TG 22:4_38:6

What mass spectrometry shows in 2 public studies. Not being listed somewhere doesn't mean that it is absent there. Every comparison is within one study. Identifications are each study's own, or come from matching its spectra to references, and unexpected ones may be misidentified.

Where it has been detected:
• liver (Mus musculus)	1 study
• liver tumor (Mus musculus)	1 study

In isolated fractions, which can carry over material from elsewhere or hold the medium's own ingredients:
• SH-SY5Y cells, endolysosomes (Homo sapiens)	1 study

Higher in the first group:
• high fat diet vs control diet, both PBS injected — liver of adult male C57BL/6N mice — 17x (n=4)